## Saccharomyces cerevisiae Uncharacterized protein YNL144C (YNL144C)

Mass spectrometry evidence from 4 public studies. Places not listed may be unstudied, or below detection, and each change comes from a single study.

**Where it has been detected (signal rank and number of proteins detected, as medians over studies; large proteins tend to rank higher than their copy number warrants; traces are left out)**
  cultured cells	rank 2500 of 4100 (1 study)

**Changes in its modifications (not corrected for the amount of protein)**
  S503 phosphorylation (P53907): rapamycin for 1 h vs untreated, in npr1 deletion cells — Saccharomyces cerevisiae cells grown in synthetic dextrose complete medium — 1.9x higher (n=3)
  S503 phosphorylation (P53907): 8 days of starvation vs exponential growth, both untreated — Saccharomyces cerevisiae cells grown in SD medium — 2.8x higher (n=3)
  S503 phosphorylation (P53907): heat shock vs exponential growth, both untreated — Saccharomyces cerevisiae cells grown in SD medium — 2.5x higher (n=3)
  S503 phosphorylation (P53907): nitrogen starvation vs exponential growth, wild type — Saccharomyces cerevisiae wild-type cells grown in synthetic dextrose complete medium — 3.3x lower (n=6)
  T364 phosphorylation (P53907): rapamycin for 1 h vs untreated, in npr1 deletion cells — Saccharomyces cerevisiae cells grown in synthetic dextrose complete medium — 2.2x higher (n=3)
  T364 phosphorylation (P53907): nitrogen starvation vs exponential growth, wild type — Saccharomyces cerevisiae wild-type cells grown in synthetic dextrose complete medium — 3.5x lower (n=6)